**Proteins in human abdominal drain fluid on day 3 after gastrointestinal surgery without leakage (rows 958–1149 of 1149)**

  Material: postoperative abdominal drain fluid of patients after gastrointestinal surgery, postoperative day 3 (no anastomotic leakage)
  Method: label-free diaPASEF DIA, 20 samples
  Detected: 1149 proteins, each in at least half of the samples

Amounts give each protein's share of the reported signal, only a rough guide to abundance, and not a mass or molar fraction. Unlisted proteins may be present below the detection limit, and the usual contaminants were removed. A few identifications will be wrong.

rank,gene_name,protein_id,protein_name,share (ppm),detected_in
958,DIAPH1,O60610,Protein diaphanous homolog 1,18,15/20
959,PSMD7,P51665,26S proteasome non-ATPase regulatory subunit 7,18,17/20
960,SPP1,P10451,Osteopontin,18,10/20
961,PSMD11,O00231,26S proteasome non-ATPase regulatory subunit 11,18,17/20
962,B4GALT1,P15291,"Beta-1,4-galactosyltransferase 1",18,13/20
963,IGF1,P05019,Insulin-like growth factor 1,18,14/20
964,PRCP,P42785,Lysosomal Pro-X carboxypeptidase,18,13/20
965,RPL10A,P62906,Large ribosomal subunit protein uL1,17,16/20
966,APBB1IP,Q7Z5R6,Amyloid beta A4 precursor protein-binding family B member 1-interacting protein,17,13/20
967,EIF3CL/EIF3C,B5ME19,Eukaryotic translation initiation factor 3 subunit C-like protein,17,19/20
968,OTUB1,Q96FW1,Ubiquitin thioesterase OTUB1,17,11/20
969,PLIN1,O60240,Perilipin-1,17,18/20
970,PDXK,O00764,Pyridoxal kinase,17,13/20
971,OXSR1,O95747,Serine/threonine-protein kinase OSR1,17,15/20
972,PDCD6,O75340,Programmed cell death protein 6,17,16/20
973,TMOD3,Q9NYL9,Tropomodulin-3,17,11/20
974,TMPO,P42166,"Lamina-associated polypeptide 2, isoform alpha",17,15/20
975,LAMB2,P55268,Laminin subunit beta-2,17,12/20
976,FBP1,P09467,"Fructose-1,6-bisphosphatase 1",16,16/20
977,COPB1,P53618,Coatomer subunit beta,16,12/20
978,YARS1,P54577,"Tyrosine--tRNA ligase, cytoplasmic",16,14/20
979,ADH5,P11766,Alcohol dehydrogenase class-3,16,14/20
980,RPL4,P36578,Large ribosomal subunit protein uL4,16,16/20
981,UFM1,P61960,Ubiquitin-fold modifier 1,16,14/20
982,PPP2CA,P67775,Serine/threonine-protein phosphatase 2A catalytic subunit alpha isoform,16,12/20
983,PLEKHO2,Q8TD55,Pleckstrin homology domain-containing family O member 2,16,12/20
984,ETF1,P62495,Eukaryotic peptide chain release factor subunit 1,16,17/20
985,ATP6V1G1,O75348,V-type proton ATPase subunit G 1,16,11/20
986,IDE,P14735,Insulin-degrading enzyme,16,12/20
987,CAST,P20810,Calpastatin,16,14/20
988,FSCN1,Q16658,Fascin,16,16/20
989,GNB2,P62879,Guanine nucleotide-binding protein G(I)/G(S)/G(T) subunit beta-2,16,14/20
990,DOCK2,Q92608,Dedicator of cytokinesis protein 2,16,17/20
991,PLS1,Q14651,Plastin-1,16,16/20
992,HNRNPUL1,Q9BUJ2,Heterogeneous nuclear ribonucleoprotein U-like protein 1,16,10/20
993,APOF,Q13790,Apolipoprotein F,16,15/20
994,RPL22,P35268,Large ribosomal subunit protein eL22,16,14/20
995,GLRX3,O76003,Glutaredoxin-3,16,13/20
996,DHX9,Q08211,ATP-dependent RNA helicase A,16,17/20
997,ACTN2,P35609,Alpha-actinin-2,16,10/20
998,AP1B1,Q10567,AP-1 complex subunit beta-1,16,10/20
999,DDX17,Q92841,Probable ATP-dependent RNA helicase DDX17,16,13/20
1000,CTSH,P09668,Pro-cathepsin H,16,17/20
1001,AKR7A2,O43488,Aflatoxin B1 aldehyde reductase member 2,16,15/20
1002,GMPPB,Q9Y5P6,Mannose-1-phosphate guanylyltransferase catalytic subunit beta,16,12/20
1003,HNRNPM,P52272,Heterogeneous nuclear ribonucleoprotein M,16,12/20
1004,CRLF3,Q8IUI8,Cytokine receptor-like factor 3,16,14/20
1005,SFRP4,Q6FHJ7,Secreted frizzled-related protein 4,16,17/20
1006,ATG3,Q9NT62,Ubiquitin-like-conjugating enzyme ATG3,16,13/20
1007,PKLR,P30613,Pyruvate kinase PKLR,15,12/20
1008,FBXO7,Q9Y3I1,F-box only protein 7,15,12/20
1009,ACTA1,P68133,"Actin, alpha skeletal muscle",15,10/20
1010,RPS9,P46781,Small ribosomal subunit protein uS4,15,10/20
1011,FLOT2,Q14254,Flotillin-2,15,17/20
1012,NIF3L1,Q9GZT8,NIF3-like protein 1,15,14/20
1013,USO1,O60763,General vesicular transport factor p115,15,14/20
1014,GIMAP4,Q9NUV9,GTPase IMAP family member 4,15,15/20
1015,FMNL1,O95466,Formin-like protein 1,15,17/20
1016,NPM1,P06748,Nucleophosmin,15,13/20
1017,MAP2K1,Q02750,Dual specificity mitogen-activated protein kinase kinase 1,15,12/20
1018,RPS6,P62753,Small ribosomal subunit protein eS6,15,10/20
1019,DYNLL1/DYNLL2,P63167,"Dynein light chain 1, cytoplasmic",15,17/20
1020,NAP1L4,Q99733,Nucleosome assembly protein 1-like 4,15,13/20
1021,AMY2A/AMY2B,P04746,Pancreatic alpha-amylase,15,18/20
1022,ADGRE5,P48960,Adhesion G protein-coupled receptor E5,15,16/20
1023,FKBP3,Q00688,Peptidyl-prolyl cis-trans isomerase FKBP3,15,11/20
1024,PTPRG,P23470,Receptor-type tyrosine-protein phosphatase gamma,14,13/20
1025,H1-0,P07305,Histone H1.0,14,15/20
1026,SKAP2,O75563,Src kinase-associated phosphoprotein 2,14,11/20
1027,DERA,Q9Y315,Deoxyribose-phosphate aldolase,14,16/20
1028,RAB1A,P62820,Ras-related protein Rab-1A,14,17/20
1029,PFDN2,Q9UHV9,Prefoldin subunit 2,14,14/20
1030,F7,P08709,Coagulation factor VII,14,17/20
1031,AKR1B1,P15121,Aldo-keto reductase family 1 member B1,14,11/20
1032,LSP1,P33241,Lymphocyte-specific protein 1,14,15/20
1033,PHGDH,O43175,D-3-phosphoglycerate dehydrogenase,14,17/20
1034,MYH2,Q9UKX2,Myosin-2,14,11/20
1035,HNRNPF,P52597,Heterogeneous nuclear ribonucleoprotein F,14,18/20
1036,PLEK,P08567,Pleckstrin,14,11/20
1037,CEACAM8,P31997,Cell adhesion molecule CEACAM8,13,14/20
1038,RBBP4/RBBP7,Q09028,Histone-binding protein RBBP4,13,11/20
1039,SARS1,P49591,"Serine--tRNA ligase, cytoplasmic",13,15/20
1040,CXCL5,P42830,C-X-C motif chemokine 5,13,11/20
1041,PYGB,P11216,"Glycogen phosphorylase, brain form",13,14/20
1042,DNPEP,Q9ULA0,Aspartyl aminopeptidase,13,12/20
1043,COPS2,P61201,COP9 signalosome complex subunit 2,13,14/20
1044,SSC5D,A1L4H1,Soluble scavenger receptor cysteine-rich domain-containing protein SSC5D,13,13/20
1045,RP2,O75695,Protein XRP2,13,14/20
1046,EHD4/EHD1,Q9H223,EH domain-containing protein 4,13,10/20
1047,RAB3D,O95716,Ras-related protein Rab-3D,13,10/20
1048,SRSF1,Q07955,Serine/arginine-rich splicing factor 1,13,10/20
1049,CYBA,P13498,Cytochrome b-245 light chain,13,11/20
1050,USP15,Q9Y4E8,Ubiquitin carboxyl-terminal hydrolase 15,13,13/20
1051,PRPS1,P60891,Ribose-phosphate pyrophosphokinase 1,13,11/20
1052,PSMD14,O00487,26S proteasome non-ATPase regulatory subunit 14,13,14/20
1053,TKFC,Q3LXA3,Triokinase/FMN cyclase,13,19/20
1054,GNAI3,P08754,Guanine nucleotide-binding protein G(i) subunit alpha-3,12,16/20
1055,ATP6V1E1,P36543,V-type proton ATPase subunit E 1,12,10/20
1056,UBE2K,P61086,Ubiquitin-conjugating enzyme E2 K,12,14/20
1057,ARHGEF1,Q92888,Rho guanine nucleotide exchange factor 1,12,12/20
1058,TUBA4B,Q9H853,Tubulin-like protein alpha-4B,12,10/20
1059,GRHPR,Q9UBQ7,Glyoxylate reductase/hydroxypyruvate reductase,12,11/20
1060,KCNAB2,Q13303,Voltage-gated potassium channel subunit beta-2,12,15/20
1061,CPQ,Q9Y646,Carboxypeptidase Q,12,17/20
1062,FLNB,O75369,Filamin-B,12,10/20
1063,GPX4,P36969,Phospholipid hydroperoxide glutathione peroxidase GPX4,12,12/20
1064,MARCO,Q9UEW3,Macrophage receptor MARCO,12,18/20
1065,TES,Q9UGI8,Testin,12,11/20
1066,PSMC4,P43686,26S proteasome regulatory subunit 6B,12,11/20
1067,CR1,P17927,Complement receptor type 1,12,10/20
1068,PSMC6,P62333,26S proteasome regulatory subunit 10B,12,11/20
1069,HNRNPH1/HNRNPH2,P31943,Heterogeneous nuclear ribonucleoprotein H,11,15/20
1070,SNX2,O60749,Sorting nexin-2,11,15/20
1071,UBE2O,Q9C0C9,(E3-independent) E2 ubiquitin-conjugating enzyme,11,10/20
1072,FH,P07954,"Fumarate hydratase, mitochondrial",11,12/20
1073,EIF2S1,P05198,Eukaryotic translation initiation factor 2 subunit 1,11,10/20
1074,WDR77,Q9BQA1,Methylosome protein WDR77,11,12/20
1075,PSMD1,Q99460,26S proteasome non-ATPase regulatory subunit 1,11,15/20
1076,KHDRBS1,Q07666,"KH domain-containing, RNA-binding, signal transduction-associated protein 1",11,11/20
1077,RPSA,P08865,Small ribosomal subunit protein uS2,11,17/20
1078,PRDX3,P30048,"Thioredoxin-dependent peroxide reductase, mitochondrial",11,13/20
1079,ADISSP,Q9GZN8,Adipose-secreted signaling protein,11,14/20
1080,FEN1,P39748,Flap endonuclease 1,11,10/20
1081,TP53I3,Q53FA7,Quinone oxidoreductase PIG3,11,11/20
1082,RAB31,Q13636,Ras-related protein Rab-31,11,11/20
1083,NANS,Q9NR45,N-acetylneuraminate-9-phosphate synthase,11,13/20
1084,CNTN1,Q12860,Contactin-1,11,16/20
1085,FASN,P49327,Fatty acid synthase,11,14/20
1086,HYOU1,Q9Y4L1,Hypoxia up-regulated protein 1,10,14/20
1087,IGHV3-53,P01767,Immunoglobulin heavy variable 3-53,10,12/20
1088,CSK,P41240,Tyrosine-protein kinase CSK,10,12/20
1089,QDPR,P09417,Dihydropteridine reductase,10,10/20
1090,MFAP4,P55083,Microfibril-associated glycoprotein 4,10,13/20
1091,PXDN,Q92626,Peroxidasin homolog,10,12/20
1092,HP1BP3,Q5SSJ5,Heterochromatin protein 1-binding protein 3,10,12/20
1093,PSMC1,P62191,26S proteasome regulatory subunit 4,10,14/20
1094,DPYD,Q12882,Dihydropyrimidine dehydrogenase [NADP(+)],9.9,10/20
1095,MAP2K2/MAP2K1,P36507,Dual specificity mitogen-activated protein kinase kinase 2,9.9,10/20
1096,GOT2,P00505,"Aspartate aminotransferase, mitochondrial",9.8,11/20
1097,RAP2B,P61225,Ras-related protein Rap-2b,9.8,14/20
1098,EIF4E,P06730,Eukaryotic translation initiation factor 4E,9.8,10/20
1099,CBR3/CBR1,O75828,Carbonyl reductase [NADPH] 3,9.7,17/20
1100,PSMD12,O00232,26S proteasome non-ATPase regulatory subunit 12,9.7,12/20
1101,RPS20,P60866,Small ribosomal subunit protein uS10,9.6,12/20
1102,RPL30,P62888,Large ribosomal subunit protein eL30,9.5,14/20
1103,MAT2A,P31153,S-adenosylmethionine synthase isoform type-2,9.4,12/20
1104,RCC2,Q9P258,Protein RCC2,9.2,13/20
1105,HSPD1,P10809,"60 kDa heat shock protein, mitochondrial",9,10/20
1106,PSMD4,P55036,26S proteasome non-ATPase regulatory subunit 4,8.8,10/20
1107,IL16,Q14005,Pro-interleukin-16,8.8,10/20
1108,CORO1B,Q9BR76,Coronin-1B,8.7,13/20
1109,ATG7,O95352,Ubiquitin-like modifier-activating enzyme ATG7,8.7,10/20
1110,COPS5,Q92905,COP9 signalosome complex subunit 5,8.6,11/20
1111,HLA-DRA,P01903,"HLA class II histocompatibility antigen, DR alpha chain",8.6,11/20
1112,NACA,E9PAV3,"Nascent polypeptide-associated complex subunit alpha, muscle-specific form",8.5,14/20
1113,SORD,Q00796,Sorbitol dehydrogenase,8.4,12/20
1114,RANBP1,P43487,Ran-specific GTPase-activating protein,8.4,10/20
1115,TARS1,P26639,"Threonine--tRNA ligase 1, cytoplasmic",8.4,10/20
1116,NIT2,Q9NQR4,Omega-amidase NIT2,8.3,11/20
1117,LRRFIP1,Q32MZ4,Leucine-rich repeat flightless-interacting protein 1,8.2,13/20
1118,NUDT5,Q9UKK9,ADP-sugar pyrophosphatase,8.1,14/20
1119,FN3KRP,Q9HA64,Ketosamine-3-kinase,8.1,12/20
1120,EIF2S3,P41091,Eukaryotic translation initiation factor 2 subunit 3,8,11/20
1121,STAT5A/STAT5B,P42229,Signal transducer and activator of transcription 5A,7.6,10/20
1122,RPL18,Q07020,Large ribosomal subunit protein eL18,7.6,10/20
1123,ALOX5,P09917,Polyunsaturated fatty acid 5-lipoxygenase,7.5,10/20
1124,PRKCD,Q05655,Protein kinase C delta type,7.5,11/20
1125,IPO7,O95373,Importin-7,7.4,11/20
1126,PPME1,Q9Y570,Protein phosphatase methylesterase 1,7.3,10/20
1127,RPL7,P18124,Large ribosomal subunit protein uL30,7.1,10/20
1128,CUL3,Q13618,Cullin-3,7,10/20
1129,RPL13,P26373,Large ribosomal subunit protein eL13,6.8,12/20
1130,CBR1,P16152,Carbonyl reductase [NADPH] 1,6.6,11/20
1131,SSB,P05455,Lupus La protein,6.2,10/20
1132,TCN1,P20061,Transcobalamin-1,6.1,12/20
1133,XPNPEP1,Q9NQW7,Xaa-Pro aminopeptidase 1,6.1,13/20
1134,SERPINB8,P50452,Serpin B8,6.1,10/20
1135,PITPNA,Q00169,Phosphatidylinositol transfer protein alpha isoform,6,12/20
1136,GPS1,Q13098,COP9 signalosome complex subunit 1,6,11/20
1137,RAB5B,P61020,Ras-related protein Rab-5B,5.9,12/20
1138,GMPPA,Q96IJ6,Mannose-1-phosphate guanylyltransferase regulatory subunit alpha,5.7,10/20
1139,ISG15,P05161,Ubiquitin-like protein ISG15,5.6,13/20
1140,DCUN1D1,Q96GG9,DCN1-like protein 1,5.5,10/20
1141,SYK,P43405,Tyrosine-protein kinase SYK,5.5,11/20
1142,RPS4X,P62701,"Small ribosomal subunit protein eS4, X isoform",4.9,10/20
1143,STK10,O94804,Serine/threonine-protein kinase 10,4.8,11/20
1144,SEPTIN2,Q15019,Septin-2,4.6,10/20
1145,ALPL,P05186,"Alkaline phosphatase, tissue-nonspecific isozyme",4.5,10/20
1146,STK4,Q13043,Serine/threonine-protein kinase 4,3.9,10/20
1147,ACTR1A,P61163,Alpha-centractin,3.6,10/20
1148,QARS1,P47897,Glutamine--tRNA ligase,3.4,11/20
1149,ACO1,P21399,Cytoplasmic aconitate hydratase,3,10/20